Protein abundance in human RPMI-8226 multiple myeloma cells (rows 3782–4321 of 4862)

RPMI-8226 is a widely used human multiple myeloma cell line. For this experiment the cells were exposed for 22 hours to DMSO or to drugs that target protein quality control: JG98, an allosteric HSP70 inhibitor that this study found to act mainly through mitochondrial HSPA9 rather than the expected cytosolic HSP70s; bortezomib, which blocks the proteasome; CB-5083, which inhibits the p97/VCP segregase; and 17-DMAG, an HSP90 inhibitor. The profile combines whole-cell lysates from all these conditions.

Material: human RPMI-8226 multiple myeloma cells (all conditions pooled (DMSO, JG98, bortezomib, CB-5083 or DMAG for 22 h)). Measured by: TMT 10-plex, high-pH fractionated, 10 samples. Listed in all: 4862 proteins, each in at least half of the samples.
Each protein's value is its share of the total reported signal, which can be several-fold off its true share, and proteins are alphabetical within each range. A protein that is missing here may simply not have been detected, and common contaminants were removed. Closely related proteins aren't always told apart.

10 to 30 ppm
- AAK1 – AP2-associated protein kinase 1
- AAMP – Angio-associated migratory cell protein
- ABCC1 – Multidrug resistance-associated protein 1
- ABLIM1 – Actin-binding LIM protein 1
- ACBD5 – Acyl-CoA-binding domain-containing protein 5
- ACSF3 – Malonate--CoA ligase ACSF3, mitochondrial
- ACTR5 – Actin-related protein 5
- ADAM9 – Disintegrin and metalloproteinase domain-containing protein 9
- AGAP1 – Arf-GAP with GTPase, ANK repeat and PH domain-containing protein 1
- AGPAT1 – 1-acyl-sn-glycerol-3-phosphate acyltransferase alpha
- AKR1C3 – Aldo-keto reductase family 1 member C3
- ALAD – Delta-aminolevulinic acid dehydratase
- ALDH1L1 – Cytosolic 10-formyltetrahydrofolate dehydrogenase
- ALKBH2 – DNA oxidative demethylase ALKBH2
- ANKRD28 – Serine/threonine-protein phosphatase 6 regulatory ankyrin repeat subunit A
- ANKRD54 – Ankyrin repeat domain-containing protein 54
- ANKS1A – Ankyrin repeat and SAM domain-containing protein 1A
- AP1S2 – AP-1 complex subunit sigma-2
- APOBEC3A – DNA dC->dU-editing enzyme APOBEC-3A
- ARHGEF18 – Rho guanine nucleotide exchange factor 18
- ARL2 – ADP-ribosylation factor-like protein 2
- ARL2BP – ADP-ribosylation factor-like protein 2-binding protein
- ASCC1 – Activating signal cointegrator 1 complex subunit 1
- ATF2/ATF7 – Cyclic AMP-dependent transcription factor ATF-2
- ATG2A – Autophagy-related protein 2 homolog A
- ATP6AP2 – Renin receptor
- ATP6V1F – V-type proton ATPase subunit F
- B4GALT1 – Beta-1,4-galactosyltransferase 1
- BAZ1A – Bromodomain adjacent to zinc finger domain protein 1A
- BCAP29 – B-cell receptor-associated protein 29
- BCL10 – B-cell lymphoma/leukemia 10
- BCL2L11 – Bcl-2-like protein 11
- BCL2L13 – Bcl-2-like protein 13
- BCL7B – B-cell CLL/lymphoma 7 protein family member B
- BCL7C – B-cell CLL/lymphoma 7 protein family member C
- BCS1L – Mitochondrial chaperone BCS1
- BEND3 – BEN domain-containing protein 3
- BIN1 – Myc box-dependent-interacting protein 1
- BMI1/PCGF2 – Polycomb complex protein BMI-1
- BORCS5 – BLOC-1-related complex subunit 5
- BRCC3 – Lys-63-specific deubiquitinase BRCC36
- BRD3 – Bromodomain-containing protein 3
- BRD8 – Bromodomain-containing protein 8
- BRI3BP/ARHGEF17 – BRI3-binding protein
- BTN2A1/BTN2A2 – Butyrophilin subfamily 2 member A1
- BTN3A1 – Butyrophilin subfamily 3 member A1
- C19orf25 – UPF0449 protein C19orf25
- C1orf122 – Uncharacterized protein C1orf122
- C1orf21 – Uncharacterized protein C1orf21
- CAAP1 – Caspase activity and apoptosis inhibitor 1
- CALCOCO1 – Calcium-binding and coiled-coil domain-containing protein 1
- CAMSAP1 – Calmodulin-regulated spectrin-associated protein 1
- CAPG – Macrophage-capping protein
- CAPN7 – Calpain-7
- CARS2 – Probable cysteine--tRNA ligase, mitochondrial
- CCDC9 – Coiled-coil domain-containing protein 9
- CCL5 – C-C motif chemokine 5
- CCNB2 – G2/mitotic-specific cyclin-B2
- CCND2 – G1/S-specific cyclin-D2
- CCNH – Cyclin-H
- CCZ1/CCZ1B – Vacuolar fusion protein CCZ1 homolog
- CD151 – CD151 antigen
- CD177 – CD177 antigen
- CD63 – CD63 antigen
- CDC23 – Cell division cycle protein 23 homolog
- CDCA2 – Cell division cycle-associated protein 2
- CDCA3 – Cell division cycle-associated protein 3
- CDK12 – Cyclin-dependent kinase 12
- CDK2 – Cyclin-dependent kinase 2
- CDK2AP1/CDK2AP2 – Cyclin-dependent kinase 2-associated protein 1
- CDS2 – Phosphatidate cytidylyltransferase 2
- CENPB – Major centromere autoantigen B
- CEP131 – Centrosomal protein of 131 kDa
- CEP290 – Centrosomal protein of 290 kDa
- CEP63 – Centrosomal protein of 63 kDa
- CHCHD7 – Coiled-coil-helix-coiled-coil-helix domain-containing protein 7
- CHPF2 – Chondroitin sulfate glucuronyltransferase
- CIAO3 – Cytosolic iron-sulfur assembly component 3
- CIR1 – Corepressor interacting with RBPJ 1
- CISD3 – CDGSH iron-sulfur domain-containing protein 3, mitochondrial
- CKS2 – Cyclin-dependent kinases regulatory subunit 2
- CLCN7 – H(+)/Cl(-) exchange transporter 7
- CLMN – Calmin
- CLN6 – Ceroid-lipofuscinosis neuronal protein 6
- CNOT10 – CCR4-NOT transcription complex subunit 10
- CNOT11 – CCR4-NOT transcription complex subunit 11
- COG7 – Conserved oligomeric Golgi complex subunit 7
- COMMD10 – COMM domain-containing protein 10
- COPG2 – Coatomer subunit gamma-2
- COPS7B – COP9 signalosome complex subunit 7b
- COQ3 – Ubiquinone biosynthesis O-methyltransferase, mitochondrial
- CPEB4 – Cytoplasmic polyadenylation element-binding protein 4
- CPSF4 – Cleavage and polyadenylation specificity factor subunit 4
- CRADD – Death domain-containing protein CRADD
- CRIPT – Cysteine-rich PDZ-binding protein
- CRK – Adapter molecule crk
- CTSZ – Cathepsin Z
- CTU1 – Cytoplasmic tRNA 2-thiolation protein 1
- CUSTOS – Protein CUSTOS
- CXorf38 – Uncharacterized protein CXorf38
- CXXC1 – CXXC-type zinc finger protein 1
- CYTH1 – Cytohesin-1
- DCAKD – Dephospho-CoA kinase domain-containing protein
- DCP1B – mRNA-decapping enzyme 1B
- DDIT4 – DNA damage-inducible transcript 4 protein
- DDX3Y – ATP-dependent RNA helicase DDX3Y
- DEGS1 – Sphingolipid delta(4)-desaturase DES1
- DENND4C – DENN domain-containing protein 4C
- DFFB – DNA fragmentation factor subunit beta
- DHRS7B – Dehydrogenase/reductase SDR family member 7B
- DHTKD1 – 2-oxoadipate dehydrogenase complex component E1
- DHX8 – ATP-dependent RNA helicase DHX8
- DIP2B – Disco-interacting protein 2 homolog B
- DNAJC17 – DnaJ homolog subfamily C member 17
- DNAJC21 – DnaJ homolog subfamily C member 21
- DNTTIP1 – Deoxynucleotidyltransferase terminal-interacting protein 1
- DPCD – Protein DPCD
- DPP9 – Dipeptidyl peptidase 9
- DTNBP1 – Dysbindin
- DTWD1 – tRNA-uridine aminocarboxypropyltransferase 1
- DUSP22 – Dual specificity protein phosphatase 22
- DYNLL2 – Dynein light chain 2, cytoplasmic
- DYNLT1 – Dynein light chain Tctex-type 1
- DYRK1A – Dual specificity tyrosine-phosphorylation-regulated kinase 1A
- EBAG9 – Receptor-binding cancer antigen expressed on SiSo cells
- ECD – Protein ecdysoneless homolog
- ECHDC1 – Ethylmalonyl-CoA decarboxylase
- EI24 – Etoposide-induced protein 2.4 homolog
- ELOVL1 – Very long chain fatty acid elongase 1
- EMSY – BRCA2-interacting transcriptional repressor EMSY
- EPDR1 – Mammalian ependymin-related protein 1
- EPM2AIP1 – EPM2A-interacting protein 1
- ERCC5 – DNA excision repair protein ERCC-5
- ERI1 – 3'-5' exoribonuclease 1
- ESRP1 – Epithelial splicing regulatory protein 1
- ETV6 – Transcription factor ETV6
- EXOSC4 – Exosome complex component RRP41
- EYA3 – Protein phosphatase EYA3
- FADS1 – Acyl-CoA (8-3)-desaturase
- FADS3 – Fatty acid desaturase 3
- FAM120B – Constitutive coactivator of peroxisome proliferator-activated receptor gamma
- FAM133B/FAM133A – Protein FAM133B
- FAM20B – Glycosaminoglycan xylosylkinase
- FAM234A – Protein FAM234A
- FAM32A – Protein FAM32A
- FBP1 – Fructose-1,6-bisphosphatase 1
- FBXL12 – F-box/LRR-repeat protein 12
- FBXO22 – F-box only protein 22
- FBXW11 – F-box/WD repeat-containing protein 11
- FCF1 – rRNA-processing protein FCF1 homolog
- FCHO1 – F-BAR domain only protein 1
- FCHO2 – F-BAR domain only protein 2
- FCRLA – Fc receptor-like A
- FERRY3 – Ferry endosomal RAB5 effector complex subunit 3
- FGD3 – FYVE, RhoGEF and PH domain-containing protein 3
- FHIT – Bis(5'-adenosyl)-triphosphatase
- FIS1 – Mitochondrial fission 1 protein
- FOSL1 – Fos-related antigen 1
- FRA10AC1 – Protein FRA10AC1
- FYN – Tyrosine-protein kinase Fyn
- GABARAP – Gamma-aminobutyric acid receptor-associated protein
- GABARAPL2 – Gamma-aminobutyric acid receptor-associated protein-like 2
- GABPB1 – GA-binding protein subunit beta-1
- GAS6 – Growth arrest-specific protein 6
- GCAT – 2-amino-3-ketobutyrate coenzyme A ligase, mitochondrial
- GDE1 – Glycerophosphodiester phosphodiesterase 1
- GET4 – Golgi to ER traffic protein 4 homolog
- GGCX – Vitamin K-dependent gamma-carboxylase
- GINS1 – DNA replication complex GINS protein PSF1
- GINS2 – DNA replication complex GINS protein PSF2
- GK3/GK – Glycerol kinase 3
- GMEB1 – Glucocorticoid modulatory element-binding protein 1
- GNG12 – Guanine nucleotide-binding protein G(I)/G(S)/G(O) subunit gamma-12
- GNG7 – Guanine nucleotide-binding protein G(I)/G(S)/G(O) subunit gamma-7
- GNPTG – N-acetylglucosamine-1-phosphotransferase subunit gamma
- GOLGA1 – Golgin subfamily A member 1
- GOLGA5 – Golgin subfamily A member 5
- GPATCH8 – G patch domain-containing protein 8
- GPN1 – GPN-loop GTPase 1
- GPRIN1 – G protein-regulated inducer of neurite outgrowth 1
- GPS2 – G protein pathway suppressor 2
- GPSM1 – G-protein-signaling modulator 1
- GSPT2 – Eukaryotic peptide chain release factor GTP-binding subunit ERF3B
- GSTA5 – Glutathione S-transferase A5
- GSTZ1 – Maleylacetoacetate isomerase
- GTF2A1 – Transcription initiation factor IIA subunit 1
- GTF2H4 – General transcription factor IIH subunit 4
- GTPBP2 – GTP-binding protein 2
- GTPBP3 – 5-taurinomethyluridine-[tRNA] synthase subunit GTPB3, mitochondrial
- H6PD – GDH/6PGL endoplasmic bifunctional protein
- HAUS1 – HAUS augmin-like complex subunit 1
- HDHD2 – Haloacid dehalogenase-like hydrolase domain-containing protein 2
- HEXIM2 – Protein HEXIM2
- HINT3 – Adenosine 5'-monophosphoramidase HINT3
- HJURP – Holliday junction recognition protein
- HLA-E – HLA class I histocompatibility antigen, alpha chain E
- HMG20B – SWI/SNF-related matrix-associated actin-dependent regulator of chromatin subfamily E member 1-related
- HOOK2 – Protein Hook homolog 2
- HOOK3 – Protein Hook homolog 3
- HS2ST1 – Heparan sulfate 2-O-sulfotransferase 1
- HSCB – Iron-sulfur cluster co-chaperone protein HscB
- HSF1 – Heat shock factor protein 1
- HSH2D – Hematopoietic SH2 domain-containing protein
- HTRA2 – Serine protease HTRA2, mitochondrial
- IFRD2 – Interferon-related developmental regulator 2
- IGSF10 – Immunoglobulin superfamily member 10
- ILVBL – 2-hydroxyacyl-CoA lyase 2
- ING5 – Inhibitor of growth protein 5
- INTS10 – Integrator complex subunit 10
- INTS11 – Integrator complex subunit 11
- INTS6 – Integrator complex subunit 6
- IPO11 – Importin-11
- IRGQ – Immunity-related GTPase family Q protein
- ITCH – E3 ubiquitin-protein ligase Itchy homolog
- ITSN1 – Intersectin-1
- ITSN2 – Intersectin-2
- KCTD3 – BTB/POZ domain-containing protein KCTD3
- KDM4A – Lysine-specific demethylase 4A
- KDM5A – Lysine-specific demethylase 5A
- KHDC4 – KH homology domain-containing protein 4
- KIDINS220 – Kinase D-interacting substrate of 220 kDa
- KLF16 – Krueppel-like factor 16
- KPNA3 – Importin subunit alpha-4
- LDHD – Probable D-lactate dehydrogenase, mitochondrial
- LENG1 – Leukocyte receptor cluster member 1
- LENG8 – Leukocyte receptor cluster member 8
- LGALSL – Galectin-related protein
- LIN37 – Protein lin-37 homolog
- LMBRD1 – Lysosomal cobalamin transport escort protein LMBD1
- LRRC8D – Volume-regulated anion channel subunit LRRC8D
- LUZP1 – Leucine zipper protein 1
- LY75 – Lymphocyte antigen 75
- LYRM4 – LYR motif-containing protein 4
- MACO1 – Macoilin
- MAGEB1 – Melanoma-associated antigen B1
- MAN1A2 – Mannosyl-oligosaccharide 1,2-alpha-mannosidase IB
- MAP4K2 – Mitogen-activated protein kinase kinase kinase kinase 2
- MAP7 – Ensconsin
- MAPKAPK3 – MAP kinase-activated protein kinase 3
- MAVS – Mitochondrial antiviral-signaling protein
- MB21D2 – Nucleotidyltransferase MB21D2
- MBD3 – Methyl-CpG-binding domain protein 3
- MCAT – Malonyl-CoA-acyl carrier protein transacylase, mitochondrial
- MCRIP2 – MAPK regulated corepressor interacting protein 2
- MCUB – Calcium uniporter regulatory subunit MCUb, mitochondrial
- MEAF6 – Chromatin modification-related protein MEAF6
- MED11 – Mediator of RNA polymerase II transcription subunit 11
- MED12 – Mediator of RNA polymerase II transcription subunit 12
- MED15 – Mediator of RNA polymerase II transcription subunit 15
- MED22 – Mediator of RNA polymerase II transcription subunit 22
- MED24 – Mediator of RNA polymerase II transcription subunit 24
- MED4 – Mediator of RNA polymerase II transcription subunit 4
- MEN1 – Menin
- METTL26 – Methyltransferase-like 26
- METTL3 – N(6)-adenosine-methyltransferase catalytic subunit METTL3
- MFGE8 – Lactadherin
- MFN1 – Mitofusin-1
- MGAT2 – Alpha-1,6-mannosyl-glycoprotein 2-beta-N-acetylglucosaminyltransferase
- MGME1 – Mitochondrial genome maintenance exonuclease 1
- MGMT – Methylated-DNA--protein-cysteine methyltransferase
- MIEF1 – Mitochondrial dynamics protein MIEF1
- MIEN1 – Migration and invasion enhancer 1
- MKLN1 – Muskelin
- MKNK1 – MAP kinase-interacting serine/threonine-protein kinase 1
- MLF2 – Myeloid leukemia factor 2
- MLST8 – Target of rapamycin complex subunit LST8
- MMP13 – Collagenase 3
- MMS19 – MMS19 nucleotide excision repair protein homolog
- MORF4L1 – Mortality factor 4-like protein 1
- MPDU1 – Mannose-P-dolichol utilization defect 1 protein
- MRFAP1 – MORF4 family-associated protein 1
- MRGBP – MRG/MORF4L-binding protein
- MRM1 – rRNA methyltransferase 1, mitochondrial
- MRPL20 – Large ribosomal subunit protein bL20m
- MRPL21 – Large ribosomal subunit protein bL21m
- MRPL22 – Large ribosomal subunit protein uL22m
- MRPL28 – Large ribosomal subunit protein bL28m
- MRPL32 – Large ribosomal subunit protein bL32m
- MRPL51 – Large ribosomal subunit protein mL51
- MRPS30 – Large ribosomal subunit protein mL65
- MRS2 – Magnesium transporter MRS2 homolog, mitochondrial
- MRTFB – Myocardin-related transcription factor B
- MSL1 – Male-specific lethal 1 homolog
- MSRA – Mitochondrial peptide methionine sulfoxide reductase
- MTIF3 – Translation initiation factor IF-3, mitochondrial
- MTMR6 – Phosphatidylinositol-3,5-bisphosphate 3-phosphatase MTMR6
- MTRES1 – Mitochondrial transcription rescue factor 1
- MVB12A – Multivesicular body subunit 12A
- MYD88 – Myeloid differentiation primary response protein MyD88
- MYO1B – Unconventional myosin-Ib
- MYO1E – Unconventional myosin-Ie
- MYOF – Myoferlin
- MZT2A/MZT2B – Mitotic-spindle organizing protein 2A
- NAGA – Alpha-N-acetylgalactosaminidase
- NCF1C/NCF1/NCF1B – Putative neutrophil cytosol factor 1C
- NCKIPSD – NCK-interacting protein with SH3 domain
- NDE1 – Nuclear distribution protein nudE homolog 1
- NDUFA6 – NADH dehydrogenase [ubiquinone] 1 alpha subcomplex subunit 6
- NDUFAF8 – NADH dehydrogenase [ubiquinone] 1 alpha subcomplex assembly factor 8
- NEMF – Ribosome quality control complex subunit NEMF
- NEPRO – Nucleolus and neural progenitor protein
- NEU1 – Sialidase-1
- NFX1 – Transcriptional repressor NF-X1
- NOA1 – Nitric oxide-associated protein 1
- NOPCHAP1 – NOP protein chaperone 1
- NR2C2AP – Nuclear receptor 2C2-associated protein
- NSMCE1 – Non-structural maintenance of chromosomes element 1 homolog
- NT5C – 5'(3')-deoxyribonucleotidase, cytosolic type
- NUDT3 – Diphosphoinositol polyphosphate phosphohydrolase 1
- NUDT4 – Diphosphoinositol polyphosphate phosphohydrolase 2
- NUMB/NUMBL – Protein numb homolog
- NUP42 – Nucleoporin NUP42
- NXT1 – NTF2-related export protein 1
- OARD1 – ADP-ribose glycohydrolase OARD1
- ODF2 – Outer dense fiber protein 2
- OGFOD2 – 2-oxoglutarate and iron-dependent oxygenase domain-containing protein 2
- OGFOD3 – 2-oxoglutarate and iron-dependent oxygenase domain-containing protein 3
- OPA3 – Optic atrophy 3 protein
- ORC5 – Origin recognition complex subunit 5
- ORC6 – Origin recognition complex subunit 6
- OXLD1 – Oxidoreductase-like domain-containing protein 1
- PAIP2B – Polyadenylate-binding protein-interacting protein 2B
- PARP12 – Protein mono-ADP-ribosyltransferase PARP12
- PCNT – Pericentrin
- PDCL – Phosducin-like protein
- PDPK1/PDPK2P – 3-phosphoinositide-dependent protein kinase 1
- PHF8 – Histone lysine demethylase PHF8
- PHKB – Phosphorylase b kinase regulatory subunit beta
- PHYH – Phytanoyl-CoA dioxygenase, peroxisomal
- PI4KB – Phosphatidylinositol 4-kinase beta
- PIK3CG – Phosphatidylinositol 4,5-bisphosphate 3-kinase catalytic subunit gamma isoform
- PIK3R2 – Phosphatidylinositol 3-kinase regulatory subunit beta
- PIKFYVE – 1-phosphatidylinositol 3-phosphate 5-kinase
- PIP4K2B – Phosphatidylinositol 5-phosphate 4-kinase type-2 beta
- PIP4K2C – Phosphatidylinositol 5-phosphate 4-kinase type-2 gamma
- PLBD2 – Putative phospholipase B-like 2
- PLD4 – 5'-3' exonuclease PLD4
- PLEKHF2 – Pleckstrin homology domain-containing family F member 2
- PLS1 – Plastin-1
- PNISR – Arginine/serine-rich protein PNISR
- POLR2F – DNA-directed RNA polymerases I, II, and III subunit RPABC2
- POMGNT1 – Protein O-linked-mannose beta-1,2-N-acetylglucosaminyltransferase 1
- PPP1R11 – E3 ubiquitin-protein ligase PPP1R11
- PPP1R9B – Neurabin-2
- PPP2CB – Serine/threonine-protein phosphatase 2A catalytic subunit beta isoform
- PPP4R3A – Serine/threonine-protein phosphatase 4 regulatory subunit 3A
- PRDM2 – PR domain zinc finger protein 2
- PRKAB1/PRKAB2 – 5'-AMP-activated protein kinase subunit beta-1
- PRKAR1B – cAMP-dependent protein kinase type I-beta regulatory subunit
- PRKD2 – Serine/threonine-protein kinase D2
- PSEN2 – Presenilin-2
- PSMC3IP – Homologous-pairing protein 2 homolog
- PSMG3 – Proteasome assembly chaperone 3
- PTEN – Phosphatidylinositol 3,4,5-trisphosphate 3-phosphatase and dual-specificity protein phosphatase PTEN
- PTER – N-acetyltaurine hydrolase
- QRSL1 – Glutamyl-tRNA(Gln) amidotransferase subunit A, mitochondrial
- RAB33A – Ras-related protein Rab-33A
- RAB3IP – Rab-3A-interacting protein
- RABGEF1 – Rab5 GDP/GTP exchange factor
- RALBP1 – RalA-binding protein 1
- RAP2C – Ras-related protein Rap-2c
- RASA1 – Ras GTPase-activating protein 1
- RBL2 – Retinoblastoma-like protein 2
- RBM15B – Putative RNA-binding protein 15B
- RBMXL1 – RNA binding motif protein, X-linked-like-1
- RCC1L – RCC1-like G exchanging factor-like protein
- RCHY1 – RING finger and CHY zinc finger domain-containing protein 1
- RCOR1 – REST corepressor 1
- REPS1 – RalBP1-associated Eps domain-containing protein 1
- REPS2 – RalBP1-associated Eps domain-containing protein 2
- RIOK3 – Serine/threonine-protein kinase RIO3
- RIOX1 – Ribosomal oxygenase 1
- RIPK1 – Receptor-interacting serine/threonine-protein kinase 1
- RMC1 – Regulator of MON1-CCZ1 complex
- RNF121/RNF175 – E3 ubiquitin ligase RNF121
- RNF14 – E3 ubiquitin-protein ligase RNF14
- RNF168 – E3 ubiquitin-protein ligase RNF168
- RNPC3 – RNA-binding region-containing protein 3
- RP9 – Retinitis pigmentosa 9 protein
- RPS19BP1 – Active regulator of SIRT1
- RPUSD2 – Pseudouridylate synthase RPUSD2
- RUNX1 – Runt-related transcription factor 1
- SAMD4B – Protein Smaug homolog 2
- SAMSN1 – SAM domain-containing protein SAMSN-1
- SAP130 – Histone deacetylase complex subunit SAP130
- SASS6 – Spindle assembly abnormal protein 6 homolog
- SCAF8 – SR-related and CTD-associated factor 8
- SCAMP4 – Secretory carrier-associated membrane protein 4
- SCML2 – Sex comb on midleg-like protein 2
- SCOC – Short coiled-coil protein
- SDCBP – Syntenin-1
- SEC16B – Protein transport protein Sec16B
- SELENOI – Ethanolaminephosphotransferase 1
- SELENOO – Protein adenylyltransferase SelO, mitochondrial
- SENP2 – Sentrin-specific protease 2
- SETD2 – Histone-lysine N-methyltransferase SETD2
- SGO2 – Shugoshin 2
- SH2D4A – SH2 domain-containing protein 4A
- SH3KBP1 – SH3 domain-containing kinase-binding protein 1
- SHFL – Shiftless antiviral inhibitor of ribosomal frameshifting protein
- SIRPA – Tyrosine-protein phosphatase non-receptor type substrate 1
- SIRT6 – NAD-dependent protein deacylase sirtuin-6
- SLBP – Histone RNA hairpin-binding protein
- SLC12A6 – Solute carrier family 12 member 6
- SLC19A1 – Reduced folate transporter
- SLC25A15 – Mitochondrial ornithine transporter 1
- SLC33A1 – Acetyl-coenzyme A transporter 1
- SLC35E1 – Solute carrier family 35 member E1
- SLC38A2 – Sodium-coupled neutral amino acid symporter 2
- SLC39A14 – Metal cation symporter ZIP14
- SLC4A2 – Anion exchange protein 2
- SMAD2 – Mothers against decapentaplegic homolog 2
- SMARCD1 – SWI/SNF-related matrix-associated actin-dependent regulator of chromatin subfamily D member 1
- SMC5 – Structural maintenance of chromosomes protein 5
- SMG8 – Nonsense-mediated mRNA decay factor SMG8
- SMPD4 – Sphingomyelin phosphodiesterase 4
- SMYD2 – N-lysine methyltransferase SMYD2
- SNIP1 – Smad nuclear-interacting protein 1
- SNRNP48 – U11/U12 small nuclear ribonucleoprotein 48 kDa protein
- SNRPD1 – Small nuclear ribonucleoprotein Sm D1
- SNTB2 – Beta-2-syntrophin
- SP110 – Sp110 nuclear body protein
- SP140L – Nuclear body protein SP140-like protein
- SP3 – Transcription factor Sp3
- SPTLC2 – Serine palmitoyltransferase 2
- SPTY2D1 – Protein SPT2 homolog
- SQLE – Squalene monooxygenase
- SRSF8 – Serine/arginine-rich splicing factor 8
- STAG1 – Cohesin subunit SA-1
- STAM – Signal transducing adapter molecule 1
- STARD5 – StAR-related lipid transfer protein 5
- STAT6 – Signal transducer and activator of transcription 6
- STK17A – Serine/threonine-protein kinase 17A
- STRIP1/STRIP2 – Striatin-interacting protein 1
- STX8 – Syntaxin-8
- SYVN1 – E3 ubiquitin-protein ligase synoviolin
- TADA2B – Transcriptional adapter 2-beta
- TAF12 – Transcription initiation factor TFIID subunit 12
- TAF8 – Transcription initiation factor TFIID subunit 8
- TAOK3 – Serine/threonine-protein kinase TAO3
- TAX1BP1 – Tax1-binding protein 1
- TBC1D13 – TBC1 domain family member 13
- TCHH – Trichohyalin
- TELO2 – Telomere length regulation protein TEL2 homolog
- TENT4B – Terminal nucleotidyltransferase 4B
- TEX10 – Testis-expressed protein 10
- TFB1M – Dimethyladenosine transferase 1, mitochondrial
- THEM4 – Acyl-coenzyme A thioesterase THEM4
- THTPA – Thiamine-triphosphatase
- TIGAR – Fructose-2,6-bisphosphatase TIGAR
- TJAP1 – Tight junction-associated protein 1
- TLE5 – TLE family member 5
- TMC8 – Transmembrane channel-like protein 8
- TMEM11 – Transmembrane protein 11, mitochondrial
- TMEM120A – Transmembrane protein 120A
- TMEM165 – Putative divalent cation/proton antiporter TMEM165
- TMEM245 – Transmembrane protein 245
- TMEM41B – Transmembrane protein 41B
- TMEM63A – Mechanosensitive cation channel TMEM63A
- TMEM65 – Transmembrane protein 65
- TMUB1 – Transmembrane and ubiquitin-like domain-containing protein 1
- TNFAIP2 – Tumor necrosis factor alpha-induced protein 2
- TNFRSF18 – Tumor necrosis factor receptor superfamily member 18
- TNRC6B – Trinucleotide repeat-containing gene 6B protein
- TOLLIP – Toll-interacting protein
- TONSL – Tonsoku-like protein
- TOX4 – TOX high mobility group box family member 4
- TPRN – Taperin
- TRAPPC12 – Trafficking protein particle complex subunit 12
- TRIM22 – E3 ubiquitin-protein ligase TRIM22
- TRIM38 – E3 ubiquitin-protein ligase TRIM38
- TRIM47 – E3 ubiquitin-protein ligase TRIM47
- TRIO – Triple functional domain protein
- TRRAP – Transformation/transcription domain-associated protein
- TSPO – Translocator protein
- TSPYL2 – Testis-specific Y-encoded-like protein 2
- TUBGCP3 – Gamma-tubulin complex component 3
- TUT7 – Terminal uridylyltransferase 7
- TXNL4B – Thioredoxin-like protein 4B
- UBAC1 – Ubiquitin-associated domain-containing protein 1
- UBE2G1 – Ubiquitin-conjugating enzyme E2 G1
- UBE2H – Ubiquitin-conjugating enzyme E2 H
- UBE2S – Ubiquitin-conjugating enzyme E2 S
- UBIAD1 – UbiA prenyltransferase domain-containing protein 1
- UBL7 – Ubiquitin-like protein 7
- UBLCP1 – Ubiquitin-like domain-containing CTD phosphatase 1
- UBQLN2 – Ubiquilin-2
- UCKL1 – Uridine-cytidine kinase-like 1
- UNK – RING finger protein unkempt homolog
- USF2 – Upstream stimulatory factor 2
- USP13 – Ubiquitin carboxyl-terminal hydrolase 13
- USP28 – Ubiquitin carboxyl-terminal hydrolase 28
- VAMP2 – Vesicle-associated membrane protein 2
- VAMP4 – Vesicle-associated membrane protein 4
- VEZT – Vezatin
- VHL – von Hippel-Lindau disease tumor suppressor
- VIPAS39 – Spermatogenesis-defective protein 39 homolog
- VMA12 – Vacuolar ATPase assembly protein VMA12
- VMA22 – Vacuolar ATPase assembly protein VMA22
- VPS36 – Vacuolar protein-sorting-associated protein 36
- VPS52 – Vacuolar protein sorting-associated protein 52 homolog
- WARS2 – Tryptophan--tRNA ligase, mitochondrial
- WASHC3 – WASH complex subunit 3
- WDR11 – WD repeat-containing protein 11
- WDR44 – WD repeat-containing protein 44
- WDR83 – WD repeat domain-containing protein 83
- WDR89 – WD repeat-containing protein 89
- WNK1 – Serine/threonine-protein kinase WNK1
- WNT10A – Protein Wnt-10a
- XPNPEP3 – Xaa-Pro aminopeptidase 3
- XPO7 – Exportin-7
- XPOT – Exportin-T
- XPR1 – Solute carrier family 53 member 1
- YBEY – Endoribonuclease YbeY
- YIF1A – Protein YIF1A
- ZC2HC1A – Zinc finger C2HC domain-containing protein 1A
- ZC3HC1 – Zinc finger C3HC-type protein 1
- ZFC3H1 – Zinc finger C3H1 domain-containing protein
- ZFP36L2 – mRNA decay activator protein ZFP36L2
- ZKSCAN8 – Zinc finger protein with KRAB and SCAN domains 8
- ZMAT2 – Zinc finger matrin-type protein 2
- ZMYM3 – Zinc finger MYM-type protein 3
- ZNF143 – Zinc finger protein 143
- ZNF148 – Zinc finger protein 148
- ZNF280D – Zinc finger protein 280D
- ZNF384 – Zinc finger protein 384
- ZNF668 – Zinc finger protein 668
- ZNF687 – Zinc finger protein 687
- ZNF740 – Zinc finger protein 740
- ZNF768 – Zinc finger protein 768
- ZNF830 – Zinc finger protein 830
- ZNHIT6 – Box C/D snoRNA protein 1
- ZZEF1 – Zinc finger ZZ-type and EF-hand domain-containing protein 1

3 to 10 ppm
- FHIP1B – FHF complex subunit HOOK-interacting protein 1B
- MTA1 – Metastasis-associated protein MTA1
- PTPMT1 – Phosphatidylglycerophosphatase and protein-tyrosine phosphatase 1
- REX1BD – Required for excision 1-B domain-containing protein
- RNF25 – E3 ubiquitin-protein ligase RNF25
- TANGO6 – Transport and Golgi organization protein 6 homolog
- TMEM97 – Sigma intracellular receptor 2